Caenorhabditis elegans C16C10.4 (Probable histone deacetylase complex subunit SAP18)

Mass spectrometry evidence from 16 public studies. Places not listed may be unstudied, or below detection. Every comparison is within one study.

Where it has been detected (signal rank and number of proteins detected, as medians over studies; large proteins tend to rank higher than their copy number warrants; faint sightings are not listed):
  L4 larva; #1400 of 6000 (1 study)
  gonad; #1100 of 2500 (1 study)
  young adult; #1800 of 5200 (2 studies, 1100 to 2500)
  whole body; #1900 of 5200 (6 studies, 1300 to 2400)
  whole organism; #1900 of 4800 (2 studies, 1300 to 2400)
  whole animal; #2400 of 5000 (3 studies, 1600 to 3000)

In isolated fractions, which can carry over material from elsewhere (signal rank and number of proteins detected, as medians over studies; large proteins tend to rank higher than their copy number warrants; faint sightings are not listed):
  L4 larva, mitochondria; #880 of 5900 (1 study)

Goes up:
  GCN1 mutant vs wild type, young, in polysome fraction of Caenorhabditis elegans: 2.1-fold (n=3)
  day 6 vs day 0, wild type, in insoluble protein aggregates from Caenorhabditis elegans: 3.6-fold (n=3)
  day 5 vs day 1 of adulthood, wild type, in whole adult C. elegans worms: 1.8-fold (n=4)
  daf-2(e1370) vs wild type, both at day 15 of adulthood, in whole adult C. elegans worms: 1.6-fold (n=4)

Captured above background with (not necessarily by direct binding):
  UV-crosslinked vs non-crosslinked oligo(dT) capture, wild type, in oligo(dT) pull-downs from young adult wild-type Caenorhabditis elegans worms: quantified only in WT crosslinked (n=2)
  UV-crosslinked vs non-crosslinked oligo(dT) capture, vhl-1(ok161) mutant, in oligo(dT) pull-downs from young adult vhl-1(ok161) mutant Caenorhabditis elegans worms: 7.4-fold (n=2)

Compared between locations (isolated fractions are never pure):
  gonad vs intestine, single-worm tissue, in Caenorhabditis elegans: 11-fold higher (n=6)
  gonad vs intestine, tissue pooled from five worms, in Caenorhabditis elegans: 3.8-fold higher (n=4)
  gonad vs intestine, in Caenorhabditis elegans: 8.5-fold higher (n=3)